PS 35:1

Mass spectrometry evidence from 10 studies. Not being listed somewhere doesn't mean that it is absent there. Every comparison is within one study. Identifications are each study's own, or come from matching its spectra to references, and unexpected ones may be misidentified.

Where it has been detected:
* sciatic nerve (Mus musculus) — 3 studies
* skeletal muscle (Danio rerio) — 1 study
* HEK293 cells (Homo sapiens) — 1 study
* blood plasma (Homo sapiens) — 1 study
* frontal cortex (Homo sapiens) — 1 study
* brain (Mus musculus) — 1 study
* ear skin (Mus musculus) — 1 study
* kidney (Mus musculus) — 1 study
* retina (Mus musculus) — 1 study
* blood plasma (Mus musculus) — 1 study
* dorsal root ganglion (Mus musculus) — 1 study
* liver (Mus musculus) — 1 study
* blood plasma (Rattus norvegicus) — 1 study
* distal colon (Rattus norvegicus) — 1 study
* colon (Rattus norvegicus) — 1 study
* intestinal neoplasm (Rattus norvegicus) — 1 study

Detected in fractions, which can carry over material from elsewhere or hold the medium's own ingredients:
* frontal cortex, extracellular vesicles (Homo sapiens) — 1 study

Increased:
* fish oil vs control — colon of rats — 1.9-fold (n=3)
* fish oil vs no fish oil, both with AOM — colon of rats — 2-fold (n=3)